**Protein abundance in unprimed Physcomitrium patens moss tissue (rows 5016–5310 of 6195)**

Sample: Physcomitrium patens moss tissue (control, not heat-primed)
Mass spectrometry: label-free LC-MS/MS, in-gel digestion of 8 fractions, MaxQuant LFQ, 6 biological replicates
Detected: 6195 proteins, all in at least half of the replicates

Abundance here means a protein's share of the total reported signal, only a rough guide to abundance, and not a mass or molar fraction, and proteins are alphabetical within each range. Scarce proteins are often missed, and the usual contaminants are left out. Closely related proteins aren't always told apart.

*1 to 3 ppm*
Arf1_5/ArfA-family small GTPase (ArfA15) from Physcomitrium patens
Arf6/ArfB-family small GTPase (ArfB1A1) from Physcomitrium patens
SWI/SNF class chromatin remodeling complex protein (CHR1522) from Physcomitrella patens
Double-stranded RNA binding protein (DRB1501) from Physcomitrella patens
Beta-expansin 1 (ExpB1) from Physcomitrium patens
Maturase K (matK) from Physcomitrium patens
P07339xps
Penicillin-binding protein (PBP) from Physcomitrella patens
Predicted protein (PHYPADRAFT_101657) from Physcomitrium patens
Predicted protein (PHYPADRAFT_104287) from Physcomitrium patens
glucuronokinase (PHYPADRAFT_104659) from Physcomitrium patens
glucose-6-phosphate 1-epimerase (PHYPADRAFT_105048) from Physcomitrium patens
Uncharacterized protein (PHYPADRAFT_105408) from Physcomitrium patens
Predicted protein (PHYPADRAFT_105982) from Physcomitrella patens
Predicted protein (PHYPADRAFT_106079) from Physcomitrella patens
Conserved oligomeric Golgi complex subunit 2 (PHYPADRAFT_106197) from Physcomitrium patens
Eukaryotic translation initiation factor 3 subunit E (PHYPADRAFT_106353) from Physcomitrium patens
Actin-related protein 2/3 complex subunit 5 (PHYPADRAFT_106518) from Physcomitrium patens
Serine/threonine-protein phosphatase 2A 55 kDa regulatory subunit B (PHYPADRAFT_106810) from Physcomitrella patens
non-specific serine/threonine protein kinase (PHYPADRAFT_106968) from Physcomitrium patens
SNU114 homolog (PHYPADRAFT_106976) from Physcomitrium patens
Peroxidase (PHYPADRAFT_107623) from Physcomitrella patens
Tubulin alpha chain (PHYPADRAFT_108007) from Physcomitrium patens
3-deoxy-8-phosphooctulonate synthase (PHYPADRAFT_109477) from Physcomitrium patens
Predicted protein (PHYPADRAFT_10975) from Physcomitrella patens
Uncharacterized protein (PHYPADRAFT_110946) from Physcomitrella patens
Predicted protein (PHYPADRAFT_112648) from Physcomitrella patens
Predicted protein (PHYPADRAFT_112656) from Physcomitrella patens
Predicted protein (PHYPADRAFT_112718) from Physcomitrella patens
Predicted protein (PHYPADRAFT_114374) from Physcomitrella patens
Predicted protein (PHYPADRAFT_114453) from Physcomitrella patens
Predicted protein (PHYPADRAFT_114607) from Physcomitrella patens
Predicted protein (PHYPADRAFT_114781) from Physcomitrella patens
Predicted protein (PHYPADRAFT_115283) from Physcomitrella patens
Predicted protein (PHYPADRAFT_115595) from Physcomitrella patens
Predicted protein (PHYPADRAFT_115854) from Physcomitrella patens
Predicted protein (PHYPADRAFT_1165) from Physcomitrella patens
Predicted protein (PHYPADRAFT_117039) from Physcomitrella patens
Predicted protein (PHYPADRAFT_117439) from Physcomitrella patens
Predicted protein (PHYPADRAFT_118856) from Physcomitrella patens
Predicted protein (PHYPADRAFT_119080) from Physcomitrella patens
Uncharacterized protein (PHYPADRAFT_119467) from Physcomitrella patens
Predicted protein (PHYPADRAFT_119583) from Physcomitrella patens
Predicted protein (PHYPADRAFT_119600) from Physcomitrella patens
GOST seven transmembrane domain-containing protein (PHYPADRAFT_119808) from Physcomitrium patens
Predicted protein (PHYPADRAFT_120221) from Physcomitrella patens
Predicted protein (PHYPADRAFT_120452) from Physcomitrella patens
Predicted protein (PHYPADRAFT_122478) from Physcomitrella patens
Predicted protein (PHYPADRAFT_123192) from Physcomitrella patens
Predicted protein (PHYPADRAFT_123558) from Physcomitrella patens
Predicted protein (PHYPADRAFT_124567) from Physcomitrella patens
Predicted protein (PHYPADRAFT_124885) from Physcomitrella patens
Predicted protein (PHYPADRAFT_125145) from Physcomitrella patens
Predicted protein (PHYPADRAFT_126234) from Physcomitrella patens
V-type proton ATPase subunit a (PHYPADRAFT_126569) from Physcomitrella patens
Protein kinase domain-containing protein (PHYPADRAFT_126653) from Physcomitrium patens
Predicted protein (PHYPADRAFT_127110) from Physcomitrella patens
Predicted protein (PHYPADRAFT_127924) from Physcomitrella patens
Predicted protein (PHYPADRAFT_128243) from Physcomitrella patens
Pyruvate kinase (PHYPADRAFT_128385) from Physcomitrella patens
Predicted protein (PHYPADRAFT_129189) from Physcomitrella patens
Predicted protein (PHYPADRAFT_129209) from Physcomitrella patens
Predicted protein (PHYPADRAFT_129428) from Physcomitrella patens
Predicted protein (PHYPADRAFT_130691) from Physcomitrella patens
Predicted protein (PHYPADRAFT_130780) from Physcomitrella patens
Mitochondrial Rho GTPase (PHYPADRAFT_132299) from Physcomitrella patens
Uncharacterized protein (PHYPADRAFT_132611) from Physcomitrella patens
Predicted protein (PHYPADRAFT_132891) from Physcomitrella patens
Predicted protein (PHYPADRAFT_133038) from Physcomitrella patens
Predicted protein (PHYPADRAFT_133228) from Physcomitrella patens
Predicted protein (PHYPADRAFT_133585) from Physcomitrella patens
3-oxoacyl-[acyl-carrier-protein] synthase (PHYPADRAFT_134001) from Physcomitrella patens
Predicted protein (PHYPADRAFT_134455) from Physcomitrella patens
Predicted protein (PHYPADRAFT_135047) from Physcomitrella patens
Predicted protein (PHYPADRAFT_135333) from Physcomitrella patens
Predicted protein (PHYPADRAFT_135607) from Physcomitrella patens
Predicted protein (PHYPADRAFT_135905) from Physcomitrella patens
Predicted protein (PHYPADRAFT_136022) from Physcomitrella patens
Predicted protein (PHYPADRAFT_136490) from Physcomitrella patens
Predicted protein (PHYPADRAFT_136956) from Physcomitrella patens
Predicted protein (PHYPADRAFT_137102) from Physcomitrella patens
Predicted protein (PHYPADRAFT_138276) from Physcomitrella patens
Predicted protein (PHYPADRAFT_138360) from Physcomitrella patens
Predicted protein (PHYPADRAFT_138880) from Physcomitrella patens
Predicted protein (PHYPADRAFT_138923) from Physcomitrella patens
Predicted protein (PHYPADRAFT_139090) from Physcomitrella patens
Predicted protein (PHYPADRAFT_139635) from Physcomitrella patens
Predicted protein (PHYPADRAFT_139758) from Physcomitrella patens
Predicted protein (PHYPADRAFT_140802) from Physcomitrella patens
Predicted protein (PHYPADRAFT_141625) from Physcomitrella patens
Predicted protein (PHYPADRAFT_143481) from Physcomitrella patens
Predicted protein (PHYPADRAFT_143835) from Physcomitrella patens
Diacylglycerol kinase (PHYPADRAFT_144326) from Physcomitrella patens
Predicted protein (PHYPADRAFT_144394) from Physcomitrella patens
Predicted protein (PHYPADRAFT_144929) from Physcomitrella patens
Peptidyl-prolyl cis-trans isomerase (PHYPADRAFT_144936) from Physcomitrella patens
Predicted protein (PHYPADRAFT_144992) from Physcomitrella patens
Predicted protein (PHYPADRAFT_145289) from Physcomitrella patens
Predicted protein (PHYPADRAFT_145855) from Physcomitrella patens
Predicted protein (PHYPADRAFT_145993) from Physcomitrella patens
Predicted protein (PHYPADRAFT_146384) from Physcomitrella patens
Predicted protein (PHYPADRAFT_146815) from Physcomitrella patens
Hexosyltransferase (PHYPADRAFT_146923) from Physcomitrella patens
VTT domain-containing protein (PHYPADRAFT_147101) from Physcomitrium patens
Predicted protein (PHYPADRAFT_148698) from Physcomitrella patens
Predicted protein (PHYPADRAFT_148768) from Physcomitrella patens
Predicted protein (PHYPADRAFT_148869) from Physcomitrella patens
Predicted protein (PHYPADRAFT_149299) from Physcomitrella patens
Predicted protein (PHYPADRAFT_149405) from Physcomitrella patens
Predicted protein (PHYPADRAFT_151318) from Physcomitrella patens
Predicted protein (PHYPADRAFT_151460) from Physcomitrella patens
Predicted protein (PHYPADRAFT_152060) from Physcomitrella patens
Transmembrane 9 superfamily member (PHYPADRAFT_152691) from Physcomitrella patens
Predicted protein (PHYPADRAFT_153849) from Physcomitrella patens
Predicted protein (PHYPADRAFT_154084) from Physcomitrella patens
Predicted protein (PHYPADRAFT_154417) from Physcomitrella patens
Predicted protein (PHYPADRAFT_15669) from Physcomitrella patens
Rhomboid-like protein (PHYPADRAFT_159354) from Physcomitrium patens
Predicted protein (PHYPADRAFT_159372) from Physcomitrella patens
DNA polymerase (PHYPADRAFT_159627) from Physcomitrella patens
Mitochondrial carrier protein (PHYPADRAFT_159709) from Physcomitrium patens
Predicted protein (PHYPADRAFT_159763) from Physcomitrella patens
Cleavage stimulation factor 50 kDa subunit (PHYPADRAFT_159972) from Physcomitrium patens
Predicted protein (PHYPADRAFT_160256) from Physcomitrella patens
Predicted protein (PHYPADRAFT_160305) from Physcomitrella patens
Predicted protein (PHYPADRAFT_160462) from Physcomitrella patens
NLE domain-containing protein (PHYPADRAFT_160972) from Physcomitrium patens
Predicted protein (PHYPADRAFT_161062) from Physcomitrella patens
Uncharacterized protein (PHYPADRAFT_162074) from Physcomitrium patens
Predicted protein (PHYPADRAFT_162295) from Physcomitrella patens
Glycosyltransferase (PHYPADRAFT_162654) from Physcomitrium patens
Predicted protein (PHYPADRAFT_162676) from Physcomitrella patens
Predicted protein (PHYPADRAFT_162948) from Physcomitrella patens
Dehydrin (PHYPADRAFT_163180) from Physcomitrium patens
Cupin type-1 domain-containing protein (PHYPADRAFT_163383) from Physcomitrium patens
Predicted protein (PHYPADRAFT_163565) from Physcomitrella patens
Predicted protein (PHYPADRAFT_163793) from Physcomitrella patens
DUF2062 domain-containing protein (PHYPADRAFT_164132) from Physcomitrium patens
Predicted protein (PHYPADRAFT_164204) from Physcomitrella patens
Uncharacterized protein (PHYPADRAFT_164450) from Physcomitrium patens
3'-phosphate/5'-hydroxy nucleic acid ligase (PHYPADRAFT_164703) from Physcomitrium patens
Proteasome assembly chaperone 4 (PHYPADRAFT_164807) from Physcomitrium patens
Predicted protein (PHYPADRAFT_165414) from Physcomitrella patens
Uncharacterized protein (PHYPADRAFT_165469) from Physcomitrium patens
Predicted protein (PHYPADRAFT_165496) from Physcomitrella patens
Predicted protein (PHYPADRAFT_165557) from Physcomitrella patens
Predicted protein (PHYPADRAFT_165973) from Physcomitrella patens
Predicted protein (PHYPADRAFT_166085) from Physcomitrella patens
RRM domain-containing protein (PHYPADRAFT_166555) from Physcomitrium patens
Predicted protein (PHYPADRAFT_166750) from Physcomitrella patens
Predicted protein (PHYPADRAFT_167616) from Physcomitrella patens
Predicted protein (PHYPADRAFT_168608) from Physcomitrella patens
Predicted protein (PHYPADRAFT_168619) from Physcomitrella patens
Uncharacterized protein (PHYPADRAFT_168710) from Physcomitrium patens
Predicted protein (PHYPADRAFT_168774) from Physcomitrella patens
Predicted protein (PHYPADRAFT_168969) from Physcomitrella patens
histone acetyltransferase (PHYPADRAFT_169354) from Physcomitrium patens
Nitrile-specifier protein 5 (PHYPADRAFT_169924) from Physcomitrium patens
Uncharacterized protein (PHYPADRAFT_170328) from Physcomitrium patens
Coilin tudor domain-containing protein (PHYPADRAFT_170368) from Physcomitrium patens
Predicted protein (PHYPADRAFT_170505) from Physcomitrella patens
Predicted protein (PHYPADRAFT_17054) from Physcomitrella patens
Uncharacterized protein (PHYPADRAFT_170645) from Physcomitrium patens
Predicted protein (PHYPADRAFT_170812) from Physcomitrella patens
TLDc domain-containing protein (PHYPADRAFT_171445) from Physcomitrium patens
Predicted protein (PHYPADRAFT_171567) from Physcomitrella patens
Methyltransferase domain-containing protein (PHYPADRAFT_171962) from Physcomitrium patens
Predicted protein (PHYPADRAFT_172355) from Physcomitrella patens
Protein SirB1 N-terminal domain-containing protein (PHYPADRAFT_172624) from Physcomitrium patens
Predicted protein (PHYPADRAFT_172806) from Physcomitrella patens
Predicted protein (PHYPADRAFT_173623) from Physcomitrium patens
Predicted protein (PHYPADRAFT_174340) from Physcomitrella patens
3-hydroxyisobutyryl-CoA hydrolase (PHYPADRAFT_174390) from Physcomitrium patens
Uncharacterized protein (PHYPADRAFT_174501) from Physcomitrium patens
Predicted protein (PHYPADRAFT_176968) from Physcomitrella patens
Uncharacterized protein (PHYPADRAFT_178164) from Physcomitrella patens
Predicted protein (PHYPADRAFT_178203) from Physcomitrella patens
Predicted protein (PHYPADRAFT_178290) from Physcomitrella patens
Fatty acid desaturase domain-containing protein (PHYPADRAFT_178365) from Physcomitrium patens
Malic enzyme (PHYPADRAFT_179808) from Physcomitrium patens
Predicted protein (PHYPADRAFT_179925) from Physcomitrella patens
Predicted protein (PHYPADRAFT_183021) from Physcomitrella patens
Predicted protein (PHYPADRAFT_183682) from Physcomitrella patens
K Homology domain-containing protein (PHYPADRAFT_183867) from Physcomitrium patens
Predicted protein (PHYPADRAFT_183907) from Physcomitrella patens
Predicted protein (PHYPADRAFT_18400) from Physcomitrella patens
Predicted protein (PHYPADRAFT_185566) from Physcomitrella patens
Major facilitator superfamily (MFS) profile domain-containing protein (PHYPADRAFT_187073) from Physcomitrium patens
Predicted protein (PHYPADRAFT_187807) from Physcomitrella patens
VOC domain-containing protein (PHYPADRAFT_187958) from Physcomitrium patens
Predicted protein (PHYPADRAFT_18892) from Physcomitrella patens
Predicted protein (PHYPADRAFT_191426) from Physcomitrella patens
Prefoldin subunit 6 (PHYPADRAFT_191469) from Physcomitrium patens
Predicted protein (PHYPADRAFT_192584) from Physcomitrella patens
MHD domain-containing protein (PHYPADRAFT_192614) from Physcomitrium patens
Uncharacterized protein (PHYPADRAFT_192889) from Physcomitrium patens
HD domain-containing protein (PHYPADRAFT_193053) from Physcomitrium patens
Predicted protein (PHYPADRAFT_194769) from Physcomitrella patens
Predicted protein (PHYPADRAFT_194847) from Physcomitrella patens
diphosphoinositol-polyphosphate diphosphatase (PHYPADRAFT_195885) from Physcomitrium patens
Predicted protein (PHYPADRAFT_196421) from Physcomitrium patens
Eukaryotic translation initiation factor 3 subunit G (PHYPADRAFT_196691) from Physcomitrium patens
PCI domain-containing protein (PHYPADRAFT_198100) from Physcomitrium patens
Phospholipase D (PHYPADRAFT_198384) from Physcomitrella patens
Predicted protein (PHYPADRAFT_199066) from Physcomitrella patens
Predicted protein (PHYPADRAFT_200134) from Physcomitrella patens
Transmembrane 9 superfamily member (PHYPADRAFT_204219) from Physcomitrella patens
FYVE-type domain-containing protein (PHYPADRAFT_204293) from Physcomitrium patens
Predicted protein (PHYPADRAFT_204831) from Physcomitrella patens
CTLH domain-containing protein (PHYPADRAFT_205044) from Physcomitrium patens
Predicted protein (PHYPADRAFT_205380) from Physcomitrella patens
Nucleoporin Nup54 alpha-helical domain-containing protein (PHYPADRAFT_206930) from Physcomitrium patens
Predicted protein (PHYPADRAFT_207810) from Physcomitrella patens
Predicted protein (PHYPADRAFT_207847) from Physcomitrella patens
Predicted protein (PHYPADRAFT_20818) from Physcomitrella patens
Predicted protein (PHYPADRAFT_208586) from Physcomitrella patens
Mo25-like protein (PHYPADRAFT_211250) from Physcomitrium patens
Predicted protein (PHYPADRAFT_211756) from Physcomitrella patens
ZZ-type domain-containing protein (PHYPADRAFT_212537) from Physcomitrium patens
Phosphatidate cytidylyltransferase (PHYPADRAFT_214845) from Physcomitrella patens
Predicted protein (PHYPADRAFT_216189) from Physcomitrella patens
DNA 5'-3' helicase (PHYPADRAFT_217649) from Physcomitrium patens
Predicted protein (PHYPADRAFT_217899) from Physcomitrella patens
Carboxypeptidase (PHYPADRAFT_217910) from Physcomitrium patens
Predicted protein (PHYPADRAFT_220072) from Physcomitrella patens
DNA damage-binding protein 1 (PHYPADRAFT_220946) from Physcomitrium patens
Predicted protein (PHYPADRAFT_222823) from Physcomitrella patens
Calcium-transporting ATPase (PHYPADRAFT_224496) from Physcomitrium patens
Predicted protein (PHYPADRAFT_224895) from Physcomitrella patens
Anaphase-promoting complex subunit 4 WD40 domain-containing protein (PHYPADRAFT_225435) from Physcomitrium patens
Predicted protein (PHYPADRAFT_226536) from Physcomitrella patens
Uncharacterized protein (PHYPADRAFT_227297) from Physcomitrium patens
Predicted protein (PHYPADRAFT_22776) from Physcomitrella patens
Predicted protein (PHYPADRAFT_227865) from Physcomitrella patens
Gamma-soluble NSF attachment protein (PHYPADRAFT_228189) from Physcomitrium patens
Predicted protein (PHYPADRAFT_229291) from Physcomitrella patens
Predicted protein (PHYPADRAFT_229545) from Physcomitrella patens
Predicted protein (PHYPADRAFT_231634) from Physcomitrella patens
FAD/NAD(P)-binding domain-containing protein (PHYPADRAFT_233612) from Physcomitrium patens
Predicted protein (PHYPADRAFT_233748) from Physcomitrella patens
Tyrosine specific protein phosphatases domain-containing protein (PHYPADRAFT_234308) from Physcomitrium patens
Predicted protein (PHYPADRAFT_234486) from Physcomitrella patens
Sec-independent protein translocase protein TATA, chloroplastic (PHYPADRAFT_234966) from Physcomitrium patens
Predicted protein (PHYPADRAFT_235231) from Physcomitrella patens
HVA22-like protein (PHYPADRAFT_27553) from Physcomitrella patens
Predicted protein (PHYPADRAFT_2831) from Physcomitrella patens
Predicted protein (PHYPADRAFT_34277) from Physcomitrella patens
Predicted protein (PHYPADRAFT_40827) from Physcomitrella patens
Predicted protein (PHYPADRAFT_41119) from Physcomitrella patens
Predicted protein (PHYPADRAFT_42401) from Physcomitrella patens
Predicted protein (PHYPADRAFT_43756) from Physcomitrella patens
Predicted protein (PHYPADRAFT_44924) from Physcomitrella patens
Predicted protein (PHYPADRAFT_47739) from Physcomitrella patens
Predicted protein (PHYPADRAFT_50684) from Physcomitrella patens
Adenosine kinase (PHYPADRAFT_55142) from Physcomitrium patens
Predicted protein (PHYPADRAFT_5639) from Physcomitrella patens
Predicted protein (PHYPADRAFT_57083) from Physcomitrella patens
Predicted protein (PHYPADRAFT_58059) from Physcomitrella patens
Predicted protein (PHYPADRAFT_59395) from Physcomitrella patens
Predicted protein (PHYPADRAFT_60094) from Physcomitrella patens
Predicted protein (PHYPADRAFT_60432) from Physcomitrella patens
Predicted protein (PHYPADRAFT_61489) from Physcomitrella patens
Predicted protein (PHYPADRAFT_65176) from Physcomitrella patens
Geranyl diphosphate synthase (PHYPADRAFT_65868) from Physcomitrium patens
Predicted protein (PHYPADRAFT_68383) from Physcomitrella patens
Predicted protein (PHYPADRAFT_71239) from Physcomitrella patens
Predicted protein (PHYPADRAFT_72142) from Physcomitrella patens
CBM20 domain-containing protein (PHYPADRAFT_74828) from Physcomitrium patens
Predicted protein (PHYPADRAFT_80891) from Physcomitrella patens
Uncharacterized protein (PHYPADRAFT_81689) from Physcomitrella patens
Predicted protein (PHYPADRAFT_81773) from Physcomitrella patens
Predicted protein (PHYPADRAFT_83473) from Physcomitrella patens
Predicted protein (PHYPADRAFT_85207) from Physcomitrella patens
Predicted protein (PHYPADRAFT_90814) from Physcomitrella patens
Pyruvate kinase (PHYPADRAFT_92423) from Physcomitrella patens
Predicted protein (PHYPADRAFT_92671) from Physcomitrella patens
Nicotinamide-nucleotide adenylyltransferase (PHYPADRAFT_93376) from Physcomitrella patens
Uncharacterized protein (PHYPADRAFT_95790) from Physcomitrium patens
Predicted protein (PHYPADRAFT_96987) from Physcomitrella patens
Predicted protein (PHYPADRAFT_97102) from Physcomitrella patens
Predicted protein (PHYPADRAFT_97592) from Physcomitrella patens
Predicted protein (PHYPADRAFT_97594) from Physcomitrella patens
Predicted protein (PHYPADRAFT_97704) from Physcomitrella patens
Predicted protein (PHYPADRAFT_97909) from Physcomitrella patens
ATP-binding cassette transporter, subfamily B, member 11, group MDR/PGP protein PpABCB11 (ppabcb11) from Physcomitrella patens
ATP-binding cassette transporter, subfamily B, member 26, group MDR/PGP protein PpABCB26 (ppabcb26) from Physcomitrium patens
ATP-binding cassette transporter, subfamily B, member 6, group TAP protein PpABCB6 (ppabcb6) from Physcomitrella patens
ATP-binding cassette transporter, subfamily I, member 1, ABC component protein PpABCI1 (ppabci1) from Physcomitrella patens
CRUMPLED LEAF2 (PpCRL2) from Physcomitrium patens
PUM-HD domain-containing protein (PpPum-1) from Physcomitrium patens
One zinc finger protein (PpVOZ1) from Physcomitrium patens
Plant-unique Rab5 homolog (RabF1) from Physcomitrium patens
WD40 repeat protein, COMPASS complex protein (SWDC1501) from Physcomitrium patens
Qa-SNARE, SYP3/Sed5p/Syntaxin 5-type (SYP3A2) from Physcomitrium patens
Qa-SNARE, SYP4/Tlg2p/Syntaxin 16-type (SYP4A2) from Physcomitrium patens